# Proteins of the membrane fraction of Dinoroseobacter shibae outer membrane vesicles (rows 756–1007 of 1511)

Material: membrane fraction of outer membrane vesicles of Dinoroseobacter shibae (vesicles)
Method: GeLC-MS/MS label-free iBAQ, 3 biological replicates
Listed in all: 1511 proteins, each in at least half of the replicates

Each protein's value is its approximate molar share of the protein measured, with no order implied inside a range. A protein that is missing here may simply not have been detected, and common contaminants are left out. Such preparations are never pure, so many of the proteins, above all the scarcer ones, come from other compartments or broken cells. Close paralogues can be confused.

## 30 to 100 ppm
Aspartate--tRNA(Asp/Asn) ligase (aspS)
Cysteine--tRNA ligase (cysS)
glutamate synthase[Dinoroseobacter shibae DFL-12 DSM 16493] (Dshi_0002)
GCN5-related N-acetyltransferase[Dinoroseobacter shibae DFL-12 DSM 16493] (Dshi_0013)
GTP-binding protein TypA[Dinoroseobacter shibae DFL-12 DSM 16493] (Dshi_0019)
acetyl-CoA acetyltransferase[Dinoroseobacter shibae DFL-12 DSM 16493] (Dshi_0074)
AFG1-family ATPase[Dinoroseobacter shibae DFL-12 DSM 16493] (Dshi_0112)
pyridine nucleotide-disulphide oxidoreductase[Dinoroseobacter shibae DFL-12 DSM 16493] (Dshi_0114)
TRAP dicarboxylate transporter- DctP subunit[Dinoroseobacter shibae DFL-12 DSM 16493] (Dshi_0116)
cobalamin biosynthesis protein CobD[Dinoroseobacter shibae DFL-12 DSM 16493] (Dshi_0165)
precorrin-2 C20-methyltransferase[Dinoroseobacter shibae DFL-12 DSM 16493] (Dshi_0174)
precorrin-3B C17-methyltransferase[Dinoroseobacter shibae DFL-12 DSM 16493] (Dshi_0175)
protein of unknown function DUF88[Dinoroseobacter shibae DFL-12 DSM 16493] (Dshi_0191)
Lipoprotein (Dshi_0222)
MOSC domain protein[Dinoroseobacter shibae DFL-12 DSM 16493] (Dshi_0327)
integral membrane sensor signal transduction[Dinoroseobacter shibae DFL-12 DSM 16493] (Dshi_0334)
signal recognition particle protein[Dinoroseobacter shibae DFL-12 DSM 16493] (Dshi_0353)
DUF3108 domain-containing protein (Dshi_0468)
Uncharacterized protein (Dshi_0480)
MSP domain-containing protein (Dshi_0485)
protein of unknown function DUF1111[Dinoroseobacter shibae DFL-12 DSM 16493] (Dshi_0564)
2-dehydro-3-deoxyphosphooctonate aldolase[Dinoroseobacter shibae DFL-12 DSM 16493] (Dshi_0583)
rod shape-determining protein MreC[Dinoroseobacter shibae DFL-12 DSM 16493] (Dshi_0594)
3-oxoacyl-[acyl-carrier-protein] reductase[Dinoroseobacter shibae DFL-12 DSM 16493] (Dshi_0620)
Polyketide cyclase/dehydrase (Dshi_0652)
ABC peptide transporter[Dinoroseobacter shibae DFL-12 DSM 16493] (Dshi_0657)
ABC peptide transporter[Dinoroseobacter shibae DFL-12 DSM 16493] (Dshi_0658)
nitrogen fixation protein fixH[Dinoroseobacter shibae DFL-12 DSM 16493] (Dshi_0666)
carbamoyl-phosphate synthase L chain[Dinoroseobacter shibae DFL-12 DSM 16493] (Dshi_0723)
ABC transporter related[Dinoroseobacter shibae DFL-12 DSM 16493] (Dshi_0748)
DNA topoisomerase IV, B subunit[Dinoroseobacter shibae DFL-12 DSM 16493] (Dshi_0749)
protein of unknown function DUF344[Dinoroseobacter shibae DFL-12 DSM 16493] (Dshi_0751)
nicotinate-nucleotide--[Dinoroseobacter shibae DFL-12 DSM 16493] (Dshi_0788)
sulfoacetaldehyde acetyltransferase[Dinoroseobacter shibae DFL-12 DSM 16493] (Dshi_0805)
ABC transporter related[Dinoroseobacter shibae DFL-12 DSM 16493] (Dshi_0859)
protein of unknown function DUF214[Dinoroseobacter shibae DFL-12 DSM 16493] (Dshi_0902)
UBA/THIF-type NAD/FAD binding protein[Dinoroseobacter shibae DFL-12 DSM 16493] (Dshi_0910)
DUF2948 family protein (Dshi_0978)
AMP-dependent synthetase and ligase[Dinoroseobacter shibae DFL-12 DSM 16493] (Dshi_1000)
3-oxoadipate enol-lactonase[Dinoroseobacter shibae DFL-12 DSM 16493] (Dshi_1007)
tRNA (guanine-N(7)-)-methyltransferase[Dinoroseobacter shibae DFL-12 DSM 16493] (Dshi_1021)
Lipopolysaccharide assembly protein A domain-containing protein (Dshi_1028)
alcohol dehydrogenase zinc-binding domain[Dinoroseobacter shibae DFL-12 DSM 16493] (Dshi_1078)
holliday junction DNA helicase RuvB[Dinoroseobacter shibae DFL-12 DSM 16493] (Dshi_1105)
Pol-Pal system-associated acyl-CoA thioesterase[Dinoroseobacter shibae DFL-12 DSM 16493] (Dshi_1107)
3-oxoacid CoA-transferase, B subunit[Dinoroseobacter shibae DFL-12 DSM 16493] (Dshi_1134)
DNA topoisomerase I[Dinoroseobacter shibae DFL-12 DSM 16493] (Dshi_1137)
SURF1-like protein (Dshi_1145)
uroporphyrin-III C-methyltransferase[Dinoroseobacter shibae DFL-12 DSM 16493] (Dshi_1155)
transcriptional regulator[Dinoroseobacter shibae DFL-12 DSM 16493] (Dshi_1156)
peptidase M20[Dinoroseobacter shibae DFL-12 DSM 16493] (Dshi_1181)
malate synthase G[Dinoroseobacter shibae DFL-12 DSM 16493] (Dshi_1227)
xylulokinase[Dinoroseobacter shibae DFL-12 DSM 16493] (Dshi_1235)
glucosamine--fructose-6-phosphate[Dinoroseobacter shibae DFL-12 DSM 16493] (Dshi_1293)
biotin--acetyl-CoA-carboxylase ligase[Dinoroseobacter shibae DFL-12 DSM 16493] (Dshi_1330)
TIGR02281 family clan AA aspartic protease (Dshi_1347)
short-chain dehydrogenase/reductase SDR[Dinoroseobacter shibae DFL-12 DSM 16493] (Dshi_1358)
NADH:ubiquinone oxidoreductase 17.2 kD subunit[Dinoroseobacter shibae DFL-12 DSM 16493] (Dshi_1390)
Lipid A 3-O-deacylase-related protein (Dshi_1393)
protein of unknown function DUF442[Dinoroseobacter shibae DFL-12 DSM 16493] (Dshi_1410)
TRAP dicarboxylate transporter- DctP subunit[Dinoroseobacter shibae DFL-12 DSM 16493] (Dshi_1480)
phosphate transport system permease protein[Dinoroseobacter shibae DFL-12 DSM 16493] (Dshi_1535)
putative amidohydrolase 3[Dinoroseobacter shibae DFL-12 DSM 16493] (Dshi_1541)
putative extracellular solute-binding protein[Dinoroseobacter shibae DFL-12 DSM 16493] (Dshi_1545)
3-oxo-tetronate kinase (Dshi_1552)
acylase precursor[Dinoroseobacter shibae DFL-12 DSM 16493] (Dshi_1565)
DUF218 domain-containing protein (Dshi_1588)
putative thioesterase superfamily protein[Dinoroseobacter shibae DFL-12 DSM 16493] (Dshi_1603)
UPF0053 inner membrane protein[Dinoroseobacter shibae DFL-12 DSM 16493] (Dshi_1613)
sufD[Dinoroseobacter shibae DFL-12 DSM 16493] (Dshi_1626)
UPF0145 protein[Dinoroseobacter shibae DFL-12 DSM 16493] (Dshi_1628)
maltose/maltodextrin import ATP-binding protein[Dinoroseobacter shibae DFL-12 DSM 16493] (Dshi_1648)
HAD-like hydrolase[Dinoroseobacter shibae DFL-12 DSM 16493] (Dshi_1676)
alpha-IPM synthetase/homocitrate synthase family[Dinoroseobacter shibae DFL-12 DSM 16493] (Dshi_1696)
beta-hexosamidase[Dinoroseobacter shibae DFL-12 DSM 16493] (Dshi_1726)
putative deoxyguanosinetriphosphate[Dinoroseobacter shibae DFL-12 DSM 16493] (Dshi_1729)
N-acetyl-gamma-glutamyl-phosphate reductase[Dinoroseobacter shibae DFL-12 DSM 16493] (Dshi_1759)
SAM-dependent methyltransferase (Dshi_1771)
molybdopterin biosynthesis protein[Dinoroseobacter shibae DFL-12 DSM 16493] (Dshi_1802)
putative universal stress protein[Dinoroseobacter shibae DFL-12 DSM 16493] (Dshi_1807)
dihydrolipoyl dehydrogenase[Dinoroseobacter shibae DFL-12 DSM 16493] (Dshi_1811)
Uncharacterized protein (Dshi_1818)
putative salicylate hydroxylase[Dinoroseobacter shibae DFL-12 DSM 16493] (Dshi_1885)
Protein NO VEIN C-terminal domain-containing protein (Dshi_1919)
RND efflux pump membrane fusion protein barrel-sandwich domain-containing protein (Dshi_1951)
Alpha/beta hydrolase (Dshi_1952)
putative modular PKS system[Dinoroseobacter shibae DFL-12 DSM 16493] (Dshi_1963)
monomeric isocitrate dehydrogenase[Dinoroseobacter shibae DFL-12 DSM 16493] (Dshi_1986)
putative cytochrome c peroxidase[Dinoroseobacter shibae DFL-12 DSM 16493] (Dshi_2005)
putative phosphonates-binding periplasmic[Dinoroseobacter shibae DFL-12 DSM 16493] (Dshi_2009)
phosphoenolpyruvate-protein phosphotransferase[Dinoroseobacter shibae DFL-12 DSM 16493] (Dshi_2062)
valyl-tRNA synthetase[Dinoroseobacter shibae DFL-12 DSM 16493] (Dshi_2087)
D-serine dehydratase-like domain-containing protein (Dshi_2109)
Uncharacterized protein (Dshi_2146)
malonyl CoA-acyl carrier protein transacylase[Dinoroseobacter shibae DFL-12 DSM 16493] (Dshi_2183)
putative D-alanyl-D-alanine[Dinoroseobacter shibae DFL-12 DSM 16493] (Dshi_2208)
putative amino acid ABC transporter[Dinoroseobacter shibae DFL-12 DSM 16493] (Dshi_2221)
Uncharacterized protein (Dshi_2232)
poly-beta-hydroxybutyrate polymerase[Dinoroseobacter shibae DFL-12 DSM 16493] (Dshi_2233)
DNA repair protein MmcB-related protein (Dshi_2244)
fructose-1,6-bisphosphatase class II[Dinoroseobacter shibae DFL-12 DSM 16493] (Dshi_2274)
ribonuclease[Dinoroseobacter shibae DFL-12 DSM 16493] (Dshi_2340)
putative TRAP C4-dicarboxylate transport system[Dinoroseobacter shibae DFL-12 DSM 16493] (Dshi_2341)
XdhC/CoxI family protein (Dshi_2351)
acyl-CoA dehydrogenase[Dinoroseobacter shibae DFL-12 DSM 16493] (Dshi_2357)
ABC transporter[Dinoroseobacter shibae DFL-12 DSM 16493] (Dshi_2380)
Integral membrane protein (Dshi_2384)
pyruvate, phosphate dikinase[Dinoroseobacter shibae DFL-12 DSM 16493] (Dshi_2401)
DNA repair protein[Dinoroseobacter shibae DFL-12 DSM 16493] (Dshi_2413)
NADP-dependent fatty aldehyde dehydrogenase[Dinoroseobacter shibae DFL-12 DSM 16493] (Dshi_2442)
DNA helicase II[Dinoroseobacter shibae DFL-12 DSM 16493] (Dshi_2483)
pyruvate carboxylase[Dinoroseobacter shibae DFL-12 DSM 16493] (Dshi_2485)
putative binding protein[Dinoroseobacter shibae DFL-12 DSM 16493] (Dshi_2543)
oligoendopeptidase[Dinoroseobacter shibae DFL-12 DSM 16493] (Dshi_2603)
RNA polymerase[Dinoroseobacter shibae DFL-12 DSM 16493] (Dshi_2609)
putative anaerobic magnesium-protoporphyrin IX[Dinoroseobacter shibae DFL-12 DSM 16493] (Dshi_2637)
DUF4239 domain-containing protein (Dshi_2642)
two component transcriptional regulator[Dinoroseobacter shibae DFL-12 DSM 16493] (Dshi_2674)
aerobic cobaltochelatase subunit cobS[Dinoroseobacter shibae DFL-12 DSM 16493] (Dshi_2711)
glutathione reductase[Dinoroseobacter shibae DFL-12 DSM 16493] (Dshi_2737)
putative alcohol dehydrogenase[Dinoroseobacter shibae DFL-12 DSM 16493] (Dshi_2776)
DUF4153 domain-containing protein (Dshi_2816)
glutathione synthetase[Dinoroseobacter shibae DFL-12 DSM 16493] (Dshi_2829)
putative lipoprotein[Dinoroseobacter shibae DFL-12 DSM 16493] (Dshi_2842)
putative ATPase[Dinoroseobacter shibae DFL-12 DSM 16493] (Dshi_2850)
Uncharacterized protein (Dshi_2879)
putative small heat shock (HSP20) protein[Dinoroseobacter shibae DFL-12 DSM 16493] (Dshi_2892)
Peptidase S1 domain-containing protein (Dshi_2893)
ATP-dependent Clp protease ATP-binding subunit[Dinoroseobacter shibae DFL-12 DSM 16493] (Dshi_2939)
ABC transporter ATP binding protein[Dinoroseobacter shibae DFL-12 DSM 16493] (Dshi_2961)
putative molydopterin binding oxidoreductase[Dinoroseobacter shibae DFL-12 DSM 16493] (Dshi_2981)
long-chain-fatty-acid--CoA ligase[Dinoroseobacter shibae DFL-12 DSM 16493] (Dshi_2999)
protein of unknown function DUF1523[Dinoroseobacter shibae DFL-12 DSM 16493] (Dshi_3018)
gamma-glutamyl-gamma-aminobutyraldehyde[Dinoroseobacter shibae DFL-12 DSM 16493] (Dshi_3021)
PfkB domain protein[Dinoroseobacter shibae DFL-12 DSM 16493] (Dshi_3022)
acetyl-CoA acetyltransferase[Dinoroseobacter shibae DFL-12 DSM 16493] (Dshi_3066)
electron transfer flavoprotein-ubiquinone[Dinoroseobacter shibae DFL-12 DSM 16493] (Dshi_3075)
glutamate-cysteine ligase[Dinoroseobacter shibae DFL-12 DSM 16493] (Dshi_3097)
Uncharacterized protein (Dshi_3098)
nonspecific acid phosphatase[Dinoroseobacter shibae DFL-12 DSM 16493] (Dshi_3112)
sugar ABC transporter, periplasmic sugar-binding[Dinoroseobacter shibae DFL-12 DSM 16493] (Dshi_3144)
CRISPR-associated protein[Dinoroseobacter shibae DFL-12 DSM 16493] (Dshi_3219)
flagellar basal-body rod protein FlgF[Dinoroseobacter shibae DFL-12 DSM 16493] (Dshi_3251)
Iron-sulfur cluster carrier protein (Dshi_3271)
putative molybdopterin biosynthesis protein[Dinoroseobacter shibae DFL-12 DSM 16493] (Dshi_3284)
UPF0246 protein Dshi_3333 (Dshi_3333)
Probable queuosine precursor transporter (Dshi_3340)
selenide, water dikinase[Dinoroseobacter shibae DFL-12 DSM 16493] (Dshi_3350)
enoyl-CoA hydratase/isomerase[Dinoroseobacter shibae DFL-12 DSM 16493] (Dshi_3370)
protein of unknown function DUF490[Dinoroseobacter shibae DFL-12 DSM 16493] (Dshi_3382)
ATPase involved in chromosome partitioning[Dinoroseobacter shibae DFL-12 DSM 16493] (Dshi_3389)
cytochrome c-type biogenesis protein CycK[Dinoroseobacter shibae DFL-12 DSM 16493] (Dshi_3411)
subtilisin DY[Dinoroseobacter shibae DFL-12 DSM 16493] (Dshi_3421)
import inner membrane translocase[Dinoroseobacter shibae DFL-12 DSM 16493] (Dshi_3445)
chromosome partitioning protein parB[Dinoroseobacter shibae DFL-12 DSM 16493] (Dshi_3458)
NADP-dependent malic enzyme[Dinoroseobacter shibae DFL-12 DSM 16493] (Dshi_3467)
spheroidene monooxygenase[Dinoroseobacter shibae DFL-12 DSM 16493] (Dshi_3501)
magnesium-chelatase 38 kDa subunit[Dinoroseobacter shibae DFL-12 DSM 16493] (Dshi_3502)
magnesium-chelatase 30 kDa subunit[Dinoroseobacter shibae DFL-12 DSM 16493] (Dshi_3504)
hydroxyneurosporene dehydrogenase[Dinoroseobacter shibae DFL-12 DSM 16493] (Dshi_3512)
geranylgeranyl pyrophosphate synthetase[Dinoroseobacter shibae DFL-12 DSM 16493] (Dshi_3514)
hydroxyneurosporene methyltransferase[Dinoroseobacter shibae DFL-12 DSM 16493] (Dshi_3515)
bacteriachlorophyllide reductase iron protein[Dinoroseobacter shibae DFL-12 DSM 16493] (Dshi_3519)
PUCC protein[Dinoroseobacter shibae DFL-12 DSM 16493] (Dshi_3539)
proline iminopeptidase[Dinoroseobacter shibae DFL-12 DSM 16493] (Dshi_3551)
SSU ribosomal protein S30P / sigma 54 modulation[Dinoroseobacter shibae DFL-12 DSM 16493] (Dshi_3583)
arabinose-5-phosphate isomerase[Dinoroseobacter shibae DFL-12 DSM 16493] (Dshi_3588)
putative lipoprotein[Dinoroseobacter shibae DFL-12 DSM 16493] (Dshi_3599)
replication protein B[Dinoroseobacter shibae DFL-12 DSM 16493] (Dshi_3744)
replication protein A[Dinoroseobacter shibae DFL-12 DSM 16493] (Dshi_3745)
multicopper oxidase[Dinoroseobacter shibae DFL-12 DSM 16493] (Dshi_3785)
UDP-glucose 6-dehydrogenase[Dinoroseobacter shibae DFL-12 DSM 16493] (Dshi_3861)
Polysaccharide pyruvyl transferase domain-containing protein (Dshi_3863)
peptidase S1 and S6 chymotrypsin/Hap[Dinoroseobacter shibae DFL-12 DSM 16493] (Dshi_3870)
SSS sodium solute transporter superfamily[Dinoroseobacter shibae DFL-12 DSM 16493] (Dshi_3904)
Host attachment protein (Dshi_3917)
apolipoprotein N-acyltransferase[Dinoroseobacter shibae DFL-12 DSM 16493] (Dshi_3951)
P-type DNA transfer ATPase VirB11[Dinoroseobacter shibae DFL-12 DSM 16493] (Dshi_3983)
dTDP-4-dehydrorhamnose 3,5-epimerase[Dinoroseobacter shibae DFL-12 DSM 16493] (Dshi_4114)
glucose-1-phosphate thymidylyltransferase[Dinoroseobacter shibae DFL-12 DSM 16493] (Dshi_4118)
polysaccharide biosynthesis protein[Dinoroseobacter shibae DFL-12 DSM 16493] (Dshi_4129)
transferase hexapeptide repeat containing[Dinoroseobacter shibae DFL-12 DSM 16493] (Dshi_4144)
light-dependent protochlorophyllide reductase[Dinoroseobacter shibae DFL-12 DSM 16493] (Dshi_4160)
GTPase Era (era)
Beta-ketoacyl-[acyl-carrier-protein] synthase III (fabH)
Formate--tetrahydrofolate ligase (fhs)
Ribosome-recycling factor (frr)
Glutamate--tRNA ligase 1 (gltX1)
2,3-bisphosphoglycerate-independent phosphoglycerate mutase (gpmI)
Histidinol-phosphate aminotransferase (hisC)
DNA ligase (ligA)
Cyclic pyranopterin monophosphate synthase (moaC)
NADH-quinone oxidoreductase subunit D (nuoD)
Glycerol-3-phosphate acyltransferase (plsY)
Proline--tRNA ligase (proS)
Peptidyl-tRNA hydrolase (pth)
CTP synthase (pyrG)
Ribonuclease PH (rph)
Ribose-5-phosphate isomerase A (rpiA)
Large ribosomal subunit protein bL19 (rplS)
Small ribosomal subunit protein uS3 (rpsC)
Ribosomal RNA small subunit methyltransferase H (rsmH)

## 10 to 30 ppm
Cytidylate kinase (cmk)
GTPase Der (der)
ATP-dependent protease La (LON) domain protein[Dinoroseobacter shibae DFL-12 DSM 16493] (Dshi_0034)
lipid A biosynthesis acyltransferase[Dinoroseobacter shibae DFL-12 DSM 16493] (Dshi_0079)
threonine-phosphate decarboxylase[Dinoroseobacter shibae DFL-12 DSM 16493] (Dshi_0166)
putative ATP--cobalamin adenosyltransferase[Dinoroseobacter shibae DFL-12 DSM 16493] (Dshi_0218)
anti-ECFsigma factor[Dinoroseobacter shibae DFL-12 DSM 16493] (Dshi_0365)
integral membrane sensor signal transduction[Dinoroseobacter shibae DFL-12 DSM 16493] (Dshi_0448)
protein of unknown function DUF1636[Dinoroseobacter shibae DFL-12 DSM 16493] (Dshi_0559)
rod shape-determining protein mreB[Dinoroseobacter shibae DFL-12 DSM 16493] (Dshi_0595)
DNA polymerase III[Dinoroseobacter shibae DFL-12 DSM 16493] (Dshi_0650)
oxygen-independent coproporphyrinogen III[Dinoroseobacter shibae DFL-12 DSM 16493] (Dshi_0659)
Ppx/GppA phosphatase[Dinoroseobacter shibae DFL-12 DSM 16493] (Dshi_0739)
ABC transporter related[Dinoroseobacter shibae DFL-12 DSM 16493] (Dshi_0858)
efflux transporter[Dinoroseobacter shibae DFL-12 DSM 16493] (Dshi_0916)
3-oxoacid CoA-transferase, A subunit[Dinoroseobacter shibae DFL-12 DSM 16493] (Dshi_1136)
protein of unknown function DUF455[Dinoroseobacter shibae DFL-12 DSM 16493] (Dshi_1177)
TRAP transporter[Dinoroseobacter shibae DFL-12 DSM 16493] (Dshi_1194)
Membrane-anchored protein (Dshi_1286)
amidohydrolase[Dinoroseobacter shibae DFL-12 DSM 16493] (Dshi_1288)
beta-lactamase domain protein[Dinoroseobacter shibae DFL-12 DSM 16493] (Dshi_1332)
D-lactate dehydrogenase[Dinoroseobacter shibae DFL-12 DSM 16493] (Dshi_1361)
DUF1330 domain-containing protein (Dshi_1641)
enoyl-CoA hydratase[Dinoroseobacter shibae DFL-12 DSM 16493] (Dshi_1753)
DUF2254 domain-containing protein (Dshi_1877)
FkbH like protein (Dshi_1964)
pyruvate dehydrogenase E1 component[Dinoroseobacter shibae DFL-12 DSM 16493] (Dshi_1968)
putative Gluconate 2-dehydrogenase flavoprotein[Dinoroseobacter shibae DFL-12 DSM 16493] (Dshi_2072)
Thioesterase domain-containing protein (Dshi_2083)
putative phage major capsid protein[Dinoroseobacter shibae DFL-12 DSM 16493] (Dshi_2174)
putative bifunctional SAT/APS kinase: sulfate[Dinoroseobacter shibae DFL-12 DSM 16493] (Dshi_2656)
coenzyme A biosynthesis bifunctional protein[Dinoroseobacter shibae DFL-12 DSM 16493] (Dshi_2976)
geranyltranstransferase[Dinoroseobacter shibae DFL-12 DSM 16493] (Dshi_3295)
nicotinate phosphoribosyltransferase[Dinoroseobacter shibae DFL-12 DSM 16493] (Dshi_3345)
transmembrane exosortase[Dinoroseobacter shibae DFL-12 DSM 16493] (Dshi_3384)
heat-inducible transcription repressor HrcA[Dinoroseobacter shibae DFL-12 DSM 16493] (Dshi_3464)
PTS IIA-like nitrogen-regulatory protein PtsN[Dinoroseobacter shibae DFL-12 DSM 16493] (Dshi_3582)
ATPase[Dinoroseobacter shibae DFL-12 DSM 16493] (Dshi_3585)
cytochrome c biogenesis protein CcmG[Dinoroseobacter shibae DFL-12 DSM 16493] (Dshi_4052)
replication protein A[Dinoroseobacter shibae DFL-12 DSM 16493] (Dshi_4104)
glycosyl transferase family 2[Dinoroseobacter shibae DFL-12 DSM 16493] (Dshi_4121)
mannose-1-phosphate[Dinoroseobacter shibae DFL-12 DSM 16493] (Dshi_4146)
Sulfotransferase family protein (Dshi_4150)
TRAP transporter - DctP subunit (precursor)[Dinoroseobacter shibae DFL-12 DSM 16493] (Dshi_4191)
Ketol-acid reductoisomerase (NADP(+)) (ilvC)
Homoserine O-acetyltransferase (metAA)
UDP-N-acetylglucosamine 1-carboxyvinyltransferase (murA)
UDP-N-acetylmuramoylalanine--D-glutamate ligase (murD)
Ribosome maturation factor RimM (rimM)
Probable transaldolase (tal)